**Polar metabolites in spleen of wild-type mice, positive-ion LC-MS**

Spleens were taken from wild-type mice that served as controls in a study of two hemoglobin disorder models. The animals were exsanguinated before the spleens were removed and snap frozen. Polar metabolites were extracted with cold methanol, acetonitrile and water and measured by reversed-phase LC-MS in positive ion mode, which favours amino acids, amines, nucleosides and acylcarnitines.

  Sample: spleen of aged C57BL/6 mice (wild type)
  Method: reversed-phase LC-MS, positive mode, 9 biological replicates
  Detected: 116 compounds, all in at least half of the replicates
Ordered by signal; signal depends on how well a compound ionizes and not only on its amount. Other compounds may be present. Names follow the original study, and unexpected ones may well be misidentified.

metabolite,detected_in
Creatine,9/9
Choline,9/9
Glutathione,9/9
Leucine,9/9
Hypoxanthine,9/9
Valine,9/9
Proline,9/9
Carnitine,9/9
Glutamic acid,9/9
Nicotinamide,9/9
AMP,9/9
5-Oxoproline,9/9
Glutamine,9/9
Phenylalanine,9/9
Indole-3-acetaldehyde,9/9
Methionine,9/9
Tryptophan,9/9
Tyrosine,9/9
Arginine,9/9
CAR 16:0,9/9
Lysine,9/9
Threonine,9/9
CAR 4:0;OH,9/9
Adenosine,9/9
CAR 4:0,9/9
CAR 3:0,9/9
Inosine,9/9
Spermidine,9/9
Sphingosine,9/9
Dimethylglycine,9/9
CAR 18:1,9/9
5-Hydroxyisouric acid,9/9
Histidine,9/9
Adenine,9/9
6-Phosphogluconic acid,9/9
Cytosine,9/9
Glycine,9/9
CAR 6:0,9/9
N-Methylethanolamine phosphate,9/9
CAR 20:4,9/9
Acetylcholine,9/9
CAR 18:0,9/9
Serotonin,9/9
CoA 18:2,9/9
Guanidoacetic acid,9/9
CAR 14:0,9/9
Cysteine,9/9
Serine,9/9
Picolinic acid,9/9
Phosphoserine,9/9
Asparagine,9/9
Guanine,9/9
Guanosine,9/9
Cysteinylglycine,9/9
Creatinine,9/9
gamma-Oxalocrotonic acid,9/9
3-Methyldioxyindole,9/9
CAR 16:1,9/9
CAR 8:0,9/9
Hydroxyisovalerylcarnitine,9/9
S-Adenosylmethionine,9/9
CAR 8:1,9/9
CAR 12:0,9/9
Citrulline,9/9
Putrescine,9/9
N-Acetylornithine,9/9
Hypotaurine,9/9
gamma-Glutamylcysteine,9/9
Epinephrine,9/9
CAR 14:1,9/9
Ornithine,9/9
CAR 10:1,9/9
Indole,9/9
CAR 18:2;OH,9/9
gamma-Glutamylputrescine,9/9
S-Glutathionylcysteine,9/9
Anthranilic acid,9/9
gamma-Glutamylalanine,9/9
CDP-choline,9/9
Thymine,9/9
gamma-Glutamyl-gamma-aminobutyric acid,9/9
Adenylosuccinic acid,9/9
S-Adenosylhomocysteine,9/9
N-Acetylcitrulline,9/9
CAR 12:1,9/9
CAR 4:0;DC,9/9
Carnosine,9/9
gamma-Glutamylglutamine,9/9
Dopamine,9/9
6-Hydroxykynurenic acid,9/9
NAD+,9/9
Phosphocreatine,7/9
CAR 5:1,9/9
Indole-3-acetic acid,9/9
"5,10-Methenyltetrahydrofolic acid",9/9
Spermine,9/9
dAMP,9/9
Allantoic acid,9/9
Methionine sulfoxide,9/9
5-Phosphoribosylamine,9/9
Indoxyl,9/9
FMN,9/9
Pantetheine,9/9
Biliverdin,9/9
Pyridoxamine 5'-phosphate,9/9
Pyridoxal,9/9
Pantetheine 4'-phosphate,9/9
8-Methoxykynurenic acid,9/9
Indolepyruvic acid,9/9
CDP,9/9
N-Formylkynurenine,9/9
S-Lactoylglutathione,9/9
10-Formyldihydrofolic acid,8/9
NADP+,8/9
CAR 6:0;DC,9/9
4'-Phosphopantothenic acid,9/9

Creatine, choline and glutathione lead the list, followed by free amino acids such as leucine, valine and proline. Carnitine and a series of acylcarnitines are well represented, reflecting fatty acid handling in the tissue.